BPT1 (Bile pigment transporter 1), Saccharomyces cerevisiae

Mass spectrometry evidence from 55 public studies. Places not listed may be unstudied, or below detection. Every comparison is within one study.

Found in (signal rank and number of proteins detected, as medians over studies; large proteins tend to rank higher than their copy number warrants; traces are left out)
* meiotic cells | rank 1300 of 2600 (1 study)
* cultured cells | rank 2000 of 3800 (38 studies, middle half 1600 to 2300)

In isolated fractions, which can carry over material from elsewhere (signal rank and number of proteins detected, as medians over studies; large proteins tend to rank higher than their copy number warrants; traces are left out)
* cultured cells, vacuolar membrane | rank 38 of 2600 (1 study)
* cultured cells, vacuoles | rank 86 of 1600 (4 studies, 70 to 380)
* cultured cells, carbonate-washed membranes | rank 120 of 2900 (1 study)
* cultured cells, ER membranes, Elo3 immunoisolation | rank 130 of 2100 (1 study)
* cultured cells, crude membranes | rank 410 of 3500 (1 study)
* cultured cells, ER membranes, Rtn1 immunoisolation | rank 280 of 1600 (1 study)
* cultured cells, 6,000 g pellet | rank 660 of 4000 (1 study)
* cultured cells, 12,000 g pellet | rank 870 of 3600 (1 study)
* cultured cells, insoluble fraction | rank 910 of 3300 (1 study)
* cultured cells, 3,000 g pellet | rank 1200 of 3900 (1 study)

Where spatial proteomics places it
* vacuole | yeast cells

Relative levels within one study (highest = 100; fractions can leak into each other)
* fractions of cultured cells: ER membranes, Rtn1 immunoisolation 100, carbonate-washed membranes 82, crude membranes 36, whole 14
* fractions of cultured cells: 6,000 g pellet 100, 3,000 g pellet 52, 12,000 g pellet 51, 1,000 g pellet 37, down to 78,000 g pellet 1

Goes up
* nitrogen limitation (C/N 30) vs carbon limitation, in Saccharomyces cerevisiae chemostat cultures at dilution rate 0.2 per hour: 1.4× (n=2)
* nitrogen limitation (C/N 50) vs carbon limitation, in Saccharomyces cerevisiae chemostat cultures at dilution rate 0.2 per hour: 1.4× (n=2)
* 10 h vs 0 h in sporulation medium, in diploid SK1 budding yeast cells: 2× (n=3)

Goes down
* 42 °C for 60 min vs 25 °C, Hsf1-depleted Msn2/4-deleted cells, in Saccharomyces cerevisiae cells: 1.8× (n=3)
* 37 °C for 60 min vs 25 °C, Hsf1-depleted Msn2/4-deleted cells, in Saccharomyces cerevisiae cells: 1.6× (n=3)
* desiccated and rehydrated soluble fraction vs total lysate, in clarified lysate of Saccharomyces cerevisiae BY4742 cells from log-phase culture: 6.8× (n=3)

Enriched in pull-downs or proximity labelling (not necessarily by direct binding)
* Mcm4-GFP pull-down vs untagged control, both untreated, in GFP-trap pull-downs from Saccharomyces cerevisiae W303 cells: 4.5× (n=4)
* GFP-Mrp17 pull-down vs GFP alone, in anti-GFP pull-downs from Saccharomyces cerevisiae cells expressing GFP, induced with galactose for 5 h: quantified only in GFP-Mrp17 (n=4)

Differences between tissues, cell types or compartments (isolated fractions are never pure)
* Elo3-isolated ER membranes vs whole cell lysate, in Saccharomyces cerevisiae cells expressing Elo3 bait grown in SCD complete medium: 18× higher (n=3)
* Rtn1-isolated ER membranes vs whole cell lysate, in Saccharomyces cerevisiae cells expressing Rtn1 bait grown in SCD complete medium: 16× higher (n=3)

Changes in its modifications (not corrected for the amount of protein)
* S633 phosphorylation (P14772): nitrogen starvation vs exponential growth, wild type, in Saccharomyces cerevisiae wild-type cells grown in synthetic dextrose complete medium: 3.2× higher (n=6)
* S645 phosphorylation (P14772): 8 days of starvation vs exponential growth, both untreated, in Saccharomyces cerevisiae cells grown in SD medium: 2.2× lower (n=3)
* S931 phosphorylation (P14772): heat shock vs exponential growth, both untreated, in Saccharomyces cerevisiae cells grown in SD medium: 1.9× higher (n=3)
* S931 phosphorylation (P14772): starvation vs exponential growth, in Saccharomyces cerevisiae BY4741 cells: 4.2× lower (n=2)
* T916 phosphorylation (P14772): nitrogen starvation vs exponential growth, wild type, in Saccharomyces cerevisiae wild-type cells grown in synthetic dextrose complete medium: 1.6× higher (n=6)
* T934 phosphorylation (P14772): starvation vs exponential growth, in Saccharomyces cerevisiae BY4741 cells: 12× lower (n=2)